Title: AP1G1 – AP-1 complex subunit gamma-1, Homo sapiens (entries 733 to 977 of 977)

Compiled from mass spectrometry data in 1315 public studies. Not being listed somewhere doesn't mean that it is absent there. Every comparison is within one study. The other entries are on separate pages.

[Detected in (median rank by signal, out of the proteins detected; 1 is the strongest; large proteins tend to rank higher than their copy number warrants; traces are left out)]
bone marrow leukemic blasts — no. 1500 of 2200 (1 study)
brown adipocytes — no. 1800 of 3100 (1 study)
temporal artery — no. 2100 of 4200 (1 study)
H1944 cells — no. 1700 of 2700 (1 study)
medulla oblongata — no. 1700 of 2900 (1 study)
OV231 cells — no. 2800 of 7200 (1 study)
SK-N-SH cells (Homo sapiens with Severe acute respiratory syndrome coronavirus 2) — no. 2200 of 4600 (1 study)
NBL-S cells — no. 2100 of 3900 (1 study)
AC16 cells (Homo sapiens with Severe acute respiratory syndrome coronavirus 2) — no. 2200 of 4400 (1 study)
RH36 cells — no. 2200 of 4300 (1 study)
interventricular septum — no. 2400 of 5400 (1 study)
middle temporal gyrus — no. 1900 of 3200 (1 study)
sensorimotor cortex — no. 1900 of 3200 (1 study)
naive pluripotent stem cells — no. 2200 of 4300 (1 study)
HEL cells — no. 2500 of 5500 (1 study)
heart left ventricle — no. 2500 of 5500 (3 studies, 1300 to 2900)
WPMY-1 cells — no. 1800 of 3100 (1 study)
SNU-387 cells — no. 2700 of 6300 (2 studies)
tumor-associated macrophages — no. 2300 of 4700 (2 studies, 1100 to 3600)
bone marrow — no. 2100 of 3800 (2 studies, 1300 to 3000)
AMO-1 cells — no. 2200 of 3900 (2 studies, 1800 to 2600)
cardiac organoids — no. 2500 of 5200 (2 studies, 2200 to 2900)
RMG-1 cells — no. 1800 of 2500 (1 study)
alveolar type 2 epithelial cells — no. 1800 of 2600 (1 study)
KMS-34 cells — no. 2400 of 4700 (1 study)
SK-N-SH cells (Homo sapiens with West Nile virus) — no. 2000 of 3200 (1 study)
CuFi-5 cells — no. 2200 of 3700 (1 study)
Flp-In T-REx 293 cells — no. 3200 of 8300 (1 study)
AML blasts — no. 2700 of 5800 (2 studies, 1300 to 4100)
skeletal muscle — no. 2400 of 4400 (4 studies, 1800 to 3500)
OMM2.5 cells — no. 2100 of 3400 (1 study)
intrahepatic cholangiocarcinoma cell lines — no. 1800 of 2700 (1 study)
SK-N-SH cells (Homo sapiens with Japanese encephalitis virus) — no. 2000 of 3200 (1 study)
Huh-7 Lunet cells — no. 1900 of 2700 (1 study)
left ventricle — no. 2700 of 5600 (4 studies, 2400 to 3400)
HFF-1 cells (Homo sapiens with Monkeypox virus) — no. 2000 of 3000 (1 study)
SK-N-SH cells — no. 2100 of 3300 (1 study)
right atrium — no. 2700 of 5200 (1 study)
femoral artery — no. 2300 of 3600 (1 study)
tonsil — no. 2200 of 3600 (2 studies, 1200 to 3300)
HGEK-16 gingival keratinocytes (Homo sapiens with Aggregatibacter actinomycetemcomitans) — no. 2200 of 3300 (1 study)
choroid plexus organoids — no. 3000 of 6300 (1 study)
glioblastoma tumor — no. 2100 of 3100 (1 study)
HD-MB03 cells — no. 2600 of 4300 (2 studies, 2400 to 2700)
PEO1 cells — no. 3100 of 6300 (1 study)
oral squamous cell carcinoma — no. 2600 of 4600 (1 study)
HK-2 cells — no. 2700 of 4600 (2 studies, 2500 to 2900)
HGEK-16 gingival keratinocytes (Homo sapiens with Aggregatibacter aphrophilus) — no. 2300 of 3300 (1 study)
NLF cells — no. 2400 of 3600 (1 study)
451Lu cells — no. 2600 of 4000 (1 study)
CA1 region of hippocampus — no. 3000 of 5300 (1 study)
rectal cancer — no. 2600 of 4000 (1 study)
SK-MEL-239 cells — no. 2900 of 4700 (1 study)
heart — no. 2800 of 4300 (2 studies, 2600 to 2900)
BeWo b30 cells — no. 2700 of 4000 (1 study)
right atrial appendage — no. 2700 of 3900 (1 study)
VL-17A cells — no. 3300 of 6100 (1 study)
left atrium — no. 3200 of 5300 (1 study)

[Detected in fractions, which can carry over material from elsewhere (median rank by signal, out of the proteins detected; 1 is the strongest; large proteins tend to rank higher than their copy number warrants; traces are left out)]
RT4 cells, amyloid fraction — no. 33 of 1300 (1 study)
fetal cortex cerebroids, insoluble extracellular matrix fraction — no. 140 of 2500 (1 study)
HT-1197 cells, amyloid fraction — no. 110 of 1500 (1 study)
cerebral cortex, sarkosyl-insoluble fraction — no. 220 of 1800 (1 study)
IMR-90 cells, insoluble fraction — no. 470 of 7300 (1 study)
cerebral cortex, synaptoneurosomes — no. 430 of 5400 (1 study)
HEK293T cells, microsomes — no. 480 of 6400 (1 study)
DiFi cells, extracellular nanoparticles — no. 220 of 1300 (1 study)
angular gyrus, Sarkosyl-soluble fraction — no. 410 of 4000 (1 study)
fibroblasts, cytosol — no. 520 of 6100 (1 study)
fibroblasts, cytosol (Homo sapiens with Murine respirovirus) — no. 520 of 5900 (1 study)
HEK293T cells, lysosomes — no. 360 of 2700 (1 study)
retinal pigment epithelium, mitochondria-enriched fraction — no. 450 of 4100 (1 study)
BLaER1 cells, chromatin — no. 530 of 4800 (1 study)
K562 cells, NP-40-soluble fraction — no. 580 of 5400 (1 study)
ARPE-19 cells, late endosomes — no. 390 of 2400 (1 study)
HCT116 cells, membranes — no. 500 of 3800 (1 study)
ARPE-19 cells, early endosomes — no. 440 of 2600 (1 study)
MCF-7 cells, extracellular vesicles — no. 410 of 2100 (3 studies, 360 to 420)
liver, microsomes — no. 560 of 3800 (1 study)
H1299 cells, nuclear inclusions — no. 530 of 3300 (1 study)
Caco-2 cells, membranes — no. 480 of 2600 (1 study)
Huh7 cells, cytoplasm — no. 720 of 5700 (1 study)
fibroblasts, organelles (Homo sapiens with Murine respirovirus) — no. 780 of 6700 (1 study)
HEK293T cells, REEP5-positive ER membrane vesicles — no. 580 of 3700 (1 study)
HEK293T cells, gel filtration complex fractions — no. 380 of 1500 (1 study)
pancreatic cancer cell lines, culture medium — no. 630 of 4100 (1 study)
fibroblasts, organelles — no. 810 of 6700 (1 study)
HBEC34-KT cells, culture medium — no. 740 of 5000 (1 study)
PC-3 cells, membranes — no. 720 of 4600 (1 study)
HCT116 cells, nucleus — no. 750 of 4700 (1 study)
lung cancer cell lines, culture medium — no. 720 of 4100 (1 study)
A549 cells, late endosomes (Homo sapiens with Influenza A virus) — no. 950 of 7200 (1 study)
MOLM-14 cells, extracellular vesicles — no. 600 of 2800 (1 study)
LNCaP cells, extracellular vesicles — no. 710 of 3800 (1 study)
K562 cells, lysosomes — no. 730 of 3700 (1 study)
PNT2 cells, membranes — no. 660 of 3000 (1 study)
C-33 A cells, cytoplasm — no. 580 of 2300 (1 study)
colorectal cancer cell lines, culture medium — no. 800 of 4100 (1 study)
cancer-associated fibroblasts, culture medium — no. 810 of 4100 (1 study)
HUVEC, culture medium — no. 710 of 3100 (1 study)
glioblastoma cells, culture medium — no. 620 of 2400 (1 study)
HEK293F cells, cytoplasm — no. 980 of 5700 (1 study)
MDA-MB-231 cells, sheddome supernatant — no. 590 of 2100 (1 study)
HCT116 cells, cytoplasm — no. 680 of 2700 (1 study)
NCI-H358 cells in decellularized lung scaffold, extracellular matrix extract (Homo sapiens with Rattus norvegicus) — no. 730 of 3000 (1 study)
appendix, lysosome-enriched fraction — no. 630 of 2100 (1 study)
HEK293T cells, FUS droplets — no. 660 of 2400 (1 study)
Jurkat cells, extracellular vesicles — no. 940 of 4600 (1 study)
spinal cord, synaptoneurosomes — no. 1100 of 5500 (1 study)
metastatic melanoma tissue, extracellular vesicles — no. 1200 of 6000 (1 study)
A549 cells, early endosomes (Homo sapiens with Influenza A virus) — no. 1300 of 7400 (1 study)
LS1034 cells, culture medium — no. 1200 of 5700 (1 study)
foreskin fibroblasts, cytoplasm — no. 1200 of 5900 (1 study)
AMO-1 cells, cell surface — no. 890 of 3300 (1 study)
PANC-1 cells, culture medium — no. 830 of 2800 (1 study)
fetal cortex cerebroids, soluble ECM fraction — no. 830 of 2800 (1 study)
RPE1 cells, chromatin — no. 1100 of 4600 (1 study)
IMR-90 cells, soluble fraction — no. 1400 of 7100 (1 study)
neuroblastoma xenograft, plasma membrane — no. 1100 of 4400 (1 study)
bronchial epithelial cells, mucus — no. 1100 of 4000 (1 study)
HEK293 cells, soluble fraction — no. 1100 of 4300 (1 study)
K562 cells, lysosomal insoluble fraction — no. 1100 of 3600 (1 study)
NGP cells, plasma membrane — no. 1300 of 5500 (1 study)
liver, low-speed pellet — no. 1100 of 3600 (1 study)
nasal epithelial cells, mucus — no. 1100 of 4000 (1 study)
engineered vascular tissue, ECM-enriched extract (guanidine) — no. 1600 of 7800 (1 study)
angular gyrus, sarkosyl-insoluble fraction — no. 1600 of 7500 (1 study)
cerebral cortex, microvessels — no. 1400 of 6100 (1 study)
naive pluripotent stem cells, chromatin — no. 1400 of 5600 (1 study)
SK-N-BE(2)-C cells, plasma membrane — no. 1300 of 4900 (1 study)
SH-SY5Y cells, plasma membrane — no. 1300 of 4600 (1 study)
foreskin fibroblasts, nucleus — no. 1300 of 4500 (1 study)
NBL-S cells, plasma membrane — no. 1400 of 4800 (1 study)
fibroblasts, nucleus (Homo sapiens with Murine respirovirus) — no. 1700 of 6600 (1 study)
fibroblasts, nucleus — no. 1800 of 6600 (1 study)
LAPC-4 cells, extracellular vesicles — no. 1600 of 5600 (1 study)
engineered vascular tissue, soluble extract — no. 2100 of 8100 (1 study)

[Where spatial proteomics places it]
cytosol, including cytoskeleton — MCF7 cells, NCI-H322 cells, U251 cells

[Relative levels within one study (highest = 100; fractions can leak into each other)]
HCC1419 cells 100, BT-20 cells 93, MCF7 cells 83, T47D cells 82, down to MDA-MB-157 cells 53
liver sinusoidal endothelial cells 100, hepatic stellate cells 70, hepatocytes 63, Kupffer cells 18
SKM-1 cells 100, SET-2 cells 98, MV4-11 cells 94, THP-1 cells 93, down to MM6 cells 44
SK-MEL-1 cells 100, RPMI-7951 cells 75, G-361 cells 72, A375 cells 70, down to SK-MEL-3 cells 44
TT cells 100, SU.86.86 cells 66, COR-L24 cells 45, KYSE-270 cells 36
MCF7 cells 100, NCI-H2030 cells 95, BLM cells 68, NCI-H1975 cells 68, down to K562 cells 33
AsPC-1 cells 100, PANC-1 cells 97, MIA PaCa-2 cells 76, Panc 10.05 cells 68, down to HPAC cells 44
astrocytes 100, GIN28 cells 62, GIN31 cells 48, GIN8 cells 40
gastric tumor tissue 100, gastric tumor tissue immune cells 47, gastric tumor stroma 42
fractions of neural stem cells: cytosol 100, whole 89, nucleus 37
fractions of HEK293T cells: microsomes 100, whole 72, SEC61b-positive ER membrane vesicles 48

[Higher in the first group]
PeS-9 (4 µM, 48 h) vs DMSO vehicle [human 22Rv1 prostate cancer cells]: quantified only in PeS-9 48 h (n=3)
22Rv1 prostate cancer cells vs benign RWPE-1 cells, both in MEM [human 22Rv1 prostate cancer cells vs human RWPE-1 benign prostate epithelial cells]: 1.6-fold (n=3)
triple-negative breast tumor vs matched adjacent non-tumor tissue [surgically resected breast tissue from patients with triple-negative breast cancer]: 1.7-fold (n=9)
SARS-CoV-2 infection (24 h) vs mock [human Calu-3 cells]: 1.4-fold (n=3)
day 70 vs day 0 of differentiation [human cerebral organoids derived from stem cells]: 1.3-fold (n=4)
day 120 vs day 0 of differentiation [human cerebral organoids derived from stem cells]: 1.4-fold (n=4)
neurons vs neural progenitor cells [cortical neurons differentiated from human induced pluripotent stem cells vs neural progenitor cells differentiated from human induced pluripotent stem cells]: 2.9-fold (n=6)
cortical organoids (IDMA medium) vs undifferentiated iPSCs [10-week cortical organoids differentiated from human induced pluripotent stem cells vs human induced pluripotent stem cells (UCLiOO017-A-1 line)]: 2.4-fold (n=3)
cortical organoids (BrainPhys medium) vs undifferentiated iPSCs [10-week cortical organoids differentiated from human induced pluripotent stem cells vs human induced pluripotent stem cells (UCLiOO017-A-1 line)]: 2-fold (n=3)
Httex1 72Q-GFP vs GFP alone [urea-soluble insoluble fraction of human HEK293 cells transfected with huntingtin exon 1 constructs]: 8-fold (n=3)
TSPAN3 overexpression vs CD63 overexpression [extracellular vesicles from human HEK-293T cells]: 1.9-fold (n=3)
MG132 vs DMSO in cysteine-free medium [human HEK293T cells]: 2.6-fold (n=4)
MLN4924 vs DMSO in cysteine-free medium [human HEK293T cells]: 1.9-fold (n=4)
induced hepatocytes vs iPSCs, both control [induced hepatocytes differentiated from human iPSCs in culture vs human induced pluripotent stem cells]: 1.7-fold (n=5)
Ngn2-induced neurons (18 days) vs hiPSCs [human hiPSC-derived Ngn2-induced neurons vs human hiPSCs]: 1.6-fold (n=2)
9 days of differentiation vs undifferentiated iPSCs [human iPSC-derived NGN2-induced glial-free excitatory neurons (igNeurons) differentiated from iPSCs]: 1.9-fold (n=3)
day 40 neurons vs undifferentiated iPSCs [human iPSC-derived NGN2-induced glial-free excitatory neurons (igNeurons) differentiated from iPSCs]: 2.3-fold (n=3)
iPSC 201B7 vs parental dermal fibroblasts [human induced pluripotent stem cells 201B7 vs human dermal fibroblasts HDF1388 in culture]: 1.6-fold (n=3)
day 17 of differentiation vs day 0 [human induced pluripotent stem cells differentiated into keratinocytes in culture]: 1.8-fold (n=5)
day 21 of differentiation vs day 0 iPSCs [human Ff-I01 iPSCs differentiated into hepatocyte-like cells in 2D culture]: 1.6-fold (n=3)
apical-out suspension culture vs Matrigel culture, both in differentiation medium for 6 days [human jejunal enteroids derived from adult stem cells]: 1.7-fold (n=4)
LNCaP prostate cancer cells vs benign RWPE-1 cells, both in MEM [human LNCaP prostate cancer cells vs human RWPE-1 benign prostate epithelial cells]: 1.5-fold (n=3)
10 nM R1881 vs ethanol vehicle [human LNCaP cells grown in charcoal-stripped serum medium]: 1.6-fold (n=3)
day 15 of differentiation vs day 0, wild type [human LUHMES cells differentiated towards neurons in culture]: 1.5-fold (n=3)
CL1-5 cell line vs CL1-0 cell line [membrane proteins from human lung adenocarcinoma cell lines]: 1.6-fold (n=3)
fibrotic uninvolved airways vs non-fibrotic control airways [airway cells laser-microdissected from human lung tissue sections]: 1.8-fold (n=6)
fibrotic honeycomb airways vs non-fibrotic control airways [airway cells laser-microdissected from human lung tissue sections]: 2.5-fold (n=6)
miR-143 mimic vs scrambled control miRNA [primary human retinal endothelial cells]: 1.6-fold (n=4)
palbociclib alone (enlarged) vs palbociclib plus Torin1 for 6 days [human RPE1 cells arrested in G1 with palbociclib]: 1.4-fold (n=3)
periprosthetic joint infection vs non-infectious arthroplasty failure [sonicate fluid from arthroplasty components removed at revision surgery from people]: 2.1-fold (n=24)
SW620 vs SW480 cells [human SW620 colorectal adenocarcinoma cells vs human SW480 colorectal adenocarcinoma cells]: 1.4-fold (n=3)
TNF plus cycloheximide (24 h) vs before treatment [culture supernatant of human THP-1 cells]: 8.3-fold (n=4)
40 nM bis-HTE-dd-cGAMP for 18 h vs untreated [human THP-1 monocytic cells]: 1.9-fold (n=4)
etoposide-resistant WERI-ETOR vs parental WERI-RB1 [human WERI-RB1 retinoblastoma cells]: 1.6-fold (n=5)

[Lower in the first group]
SARS-CoV-2 infection vs mock [primary human brain astrocytes cultured from healthy cortical tissue]: 1.5-fold (n=3)
HIV-1 and SARS-CoV-2 co-infection vs mock [primary human brain astrocytes cultured from healthy cortical tissue]: 1.5-fold (n=3)
EBV infection (4 days) vs uninfected [primary B cells isolated from human peripheral blood and cultured]: 1.5-fold (n=3)
EBV infection (7 days) vs uninfected [primary B cells isolated from human peripheral blood and cultured]: 1.6-fold (n=3)
EBV infection (14 days) vs uninfected [primary B cells isolated from human peripheral blood and cultured]: 1.4-fold (n=3)
c9+FTLD-TDP vs healthy control [brain tissue from human donors]: 1.6-fold (n=10)
3D bioreactor vs 2D plate culture, supermeres [conditioned medium of human DiFi colorectal cancer cells]: 11-fold (n=3)
UVA irradiation (7 days) vs unirradiated [primary normal human epidermal keratinocytes (NHEK) expanded in culture]: quantified only in control 7 d (n=3)
10 uM niclosamide vs DMSO [human foreskin fibroblasts (HFF)]: 2.3-fold (n=3, technical repeats)
cerebral amyloid angiopathy vs non-demented controls (Braak 0-3) [frontal cortex tissue homogenates from human donors]: 1.9-fold (n=5)
LYSET knockout vs wild type [lysosomes purified from human HEK293T cells]: 1.7-fold (n=3)
day 11 vs day 7 of culture [human hematopoietic stem cells cultured ex vivo]: 2-fold (n=4)
day 6 vs day 0 of neuronal differentiation [H9 human embryonic stem cells differentiating into induced neurons by NGN2 induction]: 1.4-fold (n=2)
day 12 vs day 0 of neuronal differentiation [H9 human embryonic stem cells differentiating into induced neurons by NGN2 induction]: 1.3-fold (n=2)
CCPG1 loss added to FAM134A/B/C and TEX264 quadruple knockout (quintuple vs quadruple knockout) [day-12 induced neurons derived from human H9 embryonic stem cells]: 1.4-fold (n=3)
day 7 of differentiation vs day 0 iPSCs [human Ff-I01 iPSCs differentiated into hepatocyte-like cells in 2D culture]: 1.8-fold (n=3)
day 9 of differentiation vs day 0 iPSCs [human Ff-I01 iPSCs differentiated into hepatocyte-like cells in 2D culture]: 1.5-fold (n=3)
day 11 of differentiation vs day 0 iPSCs [human Ff-I01 iPSCs differentiated into hepatocyte-like cells in 2D culture]: 1.3-fold (n=3)
hepatocellular carcinoma vs intrahepatic cholangiocarcinoma on normal liver [fresh-frozen tumour tissue from patients with liver or bile duct cancers]: 1.8-fold (n=6)
MDA-MB-231 triple-negative breast cancer cells vs non-tumorigenic MCF-10A cells [human MDA-MB-231 breast cancer cells vs human MCF-10A breast epithelial cells]: 1.7-fold (n=9)
acinar cell carcinoma vs normal [formalin-fixed paraffin-embedded pancreas tissue from people]: 1.5-fold (n=9)
FB23-2 (8 µM, 24 h) vs DMSO [patient-derived SU-DIPGXIII diffuse midline glioma cells]: 1.5-fold (n=3)
oxaliplatin vs untreated, both with OGT knockdown [human SW620 colorectal cancer cells]: 2.9-fold (n=3)
H2O2 (20 min) vs untreated [chromatin fraction of human U2OS cells]: 1.5-fold (n=4)
H2O2 (60 min) vs untreated [chromatin fraction of human U2OS cells]: 1.7-fold (n=4)

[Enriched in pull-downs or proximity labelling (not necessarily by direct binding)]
FLAG-PLIN5 pull-down vs FLAG-β-Gal pull-down [anti-FLAG pull-downs from human AC16 cardiomyocytes]: quantified only in PLIN5 wt IP (n=3)
45S rRNA FISH+ labeling vs control [streptavidin pull-downs of biotinylated proteins from fixed human cultured cells]: 2.1-fold (n=3)
LNA phosphorothioate SSO pull-down vs beads alone [streptavidin bead pull-downs from lysates of differentiated human KM571 muscle cells]: quantified only in LNA SSO (n=3)
tcDNA phosphorothioate SSO pull-down vs beads alone [streptavidin bead pull-downs from lysates of differentiated human KM571 muscle cells]: quantified only in tcDNA SSO (n=3)
tcDNA TSB-C1 pull-down vs beads alone [streptavidin bead pull-downs from lysates of differentiated human KM571 muscle cells]: quantified only in tcDNA TSB-C1 (n=3)
tcDNA TSB-T3 pull-down vs beads alone [streptavidin bead pull-downs from lysates of differentiated human KM571 muscle cells]: quantified only in tcDNA TSB-T3 (n=3)
FLAG-TurboID-UPF1 vs FLAG-TurboID alone, in SMG7 knockout cells [streptavidin pull-downs of biotinylated proteins from human Flp-In T-REx 293 cells expressing FLAG-TurboID constructs]: quantified only in UPF1 SMG7 KO (n=3)
FLAG-ACAD11 pull-down vs empty vector control pull-down [anti-FLAG pull-downs from human HEK293 cells]: 3-fold (n=5)
Flag-CDR1 pull-down vs parental cell pull-down [anti-FLAG pull-downs from human HEK293T cells expressing Flag-CDR1 vs anti-FLAG pull-downs from parental human HEK293T cells]: quantified only in CDR1 bait (n=3)
TMEM192-3xHA vs TMEM192-2xFLAG IP, in parental cells [lysosome immunoprecipitations from human 293T cells expressing tagged TMEM192]: 4.5-fold (n=4)
TMEM192-3xHA vs TMEM192-2xFLAG IP, in TECPR2 mutant cells [lysosome immunoprecipitations from human 293T cells expressing tagged TMEM192]: 2.5-fold (n=4)
EV RNA-tagged pull-down vs control, 3 h co-incubation [RNA-binding protein pull-downs from human Jurkat T cells co-incubated with EVs from RBE cells]: quantified only in EV RNA 3 h (n=3)
EV RNA-tagged pull-down vs control, 5 h co-incubation [RNA-binding protein pull-downs from human Jurkat T cells co-incubated with EVs from RBE cells]: quantified only in EV RNA 5 h (n=3)
ARNTL pull-down vs IgG, cells treated with enzalutamide for 48 h [RIME pull-downs from human LNCaP prostate cancer cells]: quantified only in ARNTL enzalutamide (n=4)
HSP27 immunoprecipitation vs beads-only control [anti-HSP27 immunoprecipitations from human LNCaP prostate cancer cells]: 2.1-fold (n=3)
GFP-FAM134B pull-down vs GFP alone [anti-GFP pull-downs from human U2OS cells]: 3.2-fold (n=3)
ZBTB48 ChIP vs IgG ChIP [anti-telomere-factor ChIP pull-downs of crosslinked chromatin from human U2OS cells]: quantified only in ZBTB48 ChIP (n=4)

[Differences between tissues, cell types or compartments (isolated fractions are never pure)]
late vs early endosomes, infected without amphotericin B [Homo sapiens A549 cells]: 1.5-fold higher (n=3)
nucleus vs cytosol, resting cells [Homo sapiens CD4+ T cells]: 2.3-fold lower (n=3)
membrane/organelle fraction vs cytosol, resting cells [Homo sapiens CD4+ T cells]: 1.6-fold lower (n=3)
isolated cerebral vessels vs bulk cortical tissue [cortical brain tissue of healthy adult humans]: 2.2-fold lower (n=4)
nucleus vs cytoplasm in mock-infected cells [Homo sapiens cultured cells]: 3.2-fold lower (n=4)
exomeres vs extracellular vesicle pellet, 2D culture [conditioned medium of human DiFi colorectal cancer cells]: 6-fold higher (n=3)
supermeres vs extracellular vesicle pellet, 2D culture [conditioned medium of human DiFi colorectal cancer cells]: 3.7-fold higher (n=3)
supermeres vs extracellular vesicle pellet, 3D culture [conditioned medium of human DiFi colorectal cancer cells]: 8.6-fold lower (n=3)
epithelium overlying fibroblastic foci vs IPF alveoli [laser-capture microdissected formalin-fixed lung tissue from humans]: 1.7-fold higher (n=11)
foreskin fibroblasts vs H9 embryonic stem cells [Homo sapiens]: 1.4-fold higher (n=3)
foreskin fibroblasts vs HS980 embryonic stem cells [Homo sapiens]: 1.4-fold higher (n=3)
tumor cell regions vs cancer-associated fibroblast regions [Homo sapiens]: 2.3-fold higher (n=3)
HBMEC/ciB vs hCMEC/D3 plasma membrane [Homo sapiens plasma membrane]: 1.5-fold lower (n=3)
nuclear fraction vs cytoplasmic fraction [Homo sapiens HEK293F cells]: 2-fold lower (n=4)
MCF-7 vs HEK293 cells [Homo sapiens]: 1.9-fold higher (n=3)
MoVes vs small EVs [extracellular vesicles from human MDA-MB-231 breast cancer cells]: 1.9-fold higher (n=3)
nucleus vs whole cell input [human neural stem cells]: 2.2-fold lower (n=4)
nucleus vs cytosol [human neural stem cells]: 2.6-fold lower (n=4)
stroma vs tumor epithelium [Homo sapiens]: 2.3-fold lower (n=15)
RKO cells vs iPSCs [Homo sapiens]: 1.5-fold higher (n=3)

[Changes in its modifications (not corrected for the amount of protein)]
S764 phosphorylation (O43747): additional 10% serum (10 min) vs untreated [human SU-DHL-4 cells]: 40-fold lower (n=4)